== Arabidopsis thaliana PAT1H2 – Protein PAT1 homolog 2 [Q94C98] ==

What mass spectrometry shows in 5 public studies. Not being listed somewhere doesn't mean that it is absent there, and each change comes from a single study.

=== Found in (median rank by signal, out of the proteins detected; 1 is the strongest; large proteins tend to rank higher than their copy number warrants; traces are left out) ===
seed; #4100 of 7800 (1 study)
seedling; #4100 of 5800 (1 study)

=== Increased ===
seeds of Arabidopsis thaliana accession Cvi-0 vs seeds of Arabidopsis thaliana accession Col-0 | Cvi-0 vs Col-0, imbibed seeds, polysomal fraction | 3.5-fold (n=3)

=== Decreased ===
seeds of Arabidopsis thaliana accession Col-0 | imbibed (48 h) vs after-ripened seeds, monosomal fraction | 5.3-fold (n=3)
seeds of Arabidopsis thaliana accession Col-0 | imbibed (48 h) vs freshly harvested seeds, polysomal fraction | 5.4-fold (n=3)

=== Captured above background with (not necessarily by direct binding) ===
pull-downs with beads from nucleoplasmic protein extract of Arabidopsis thaliana | AtGRP7 RNA-bait pull-down vs empty beads | 2.9-fold (n=4)

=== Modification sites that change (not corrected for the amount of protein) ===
S357 phosphorylation (Q94C98): Arabidopsis thaliana suspension cell cultures | phosphate vs phosphite | 3.5-fold higher (n=3)
S365 phosphorylation (Q94C98): Arabidopsis thaliana suspension cell cultures | phosphate vs phosphite | 3.6-fold higher (n=3)